npp-3 – Nuclear Pore complex Protein in Caenorhabditis elegans

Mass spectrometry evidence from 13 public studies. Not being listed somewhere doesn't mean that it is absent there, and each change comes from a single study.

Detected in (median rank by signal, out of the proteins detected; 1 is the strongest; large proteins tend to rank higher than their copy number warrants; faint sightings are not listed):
• whole animal — no. 1500 of 5500 (2 studies, 1300 to 1700)
• larva — no. 1300 of 3300 (1 study)
• young adult — no. 2000 of 5200 (2 studies, 1700 to 2200)
• gonad — no. 1400 of 2500 (1 study)
• dauer larva — no. 1700 of 3100 (1 study)
• whole body — no. 2200 of 5100 (2 studies, 2000 to 2300)
• whole organism — no. 2200 of 4900 (2 studies, 1700 to 2600)

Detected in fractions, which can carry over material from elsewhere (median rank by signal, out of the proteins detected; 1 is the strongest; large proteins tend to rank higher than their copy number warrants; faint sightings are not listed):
• whole animal, insoluble fraction — no. 790 of 3900 (1 study)

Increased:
• insoluble protein aggregates from Caenorhabditis elegans | day 6 vs day 0, wild type | 1.6x (n=3)
• insoluble fraction of lysate from non-synchronized hsp-17 deletion Caenorhabditis elegans heated at 37 °C | added Sip1 vs no added chaperone | 2.8x (n=4)

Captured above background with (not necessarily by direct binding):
• antiserum co-immunoprecipitations from lysate of mixed-stage Caenorhabditis elegans worms | Sip1 pull-down vs pre-immune serum control, at 20 °C | 3.1x (n=3)
• antiserum co-immunoprecipitations from lysate of mixed-stage Caenorhabditis elegans worms | Hsp16.2 pull-down vs pre-immune serum control, at 20 °C | 2.9x (n=3)
• TurboID proximity-labelling pull-downs from adult Caenorhabditis elegans | TurboID::NPP-14 pull-down vs TurboID::PIE-1 3'UTR control | 4.2x (n=3)

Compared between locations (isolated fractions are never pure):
• Caenorhabditis elegans | gonad vs intestine, tissue pooled from five worms | 10x higher (n=4)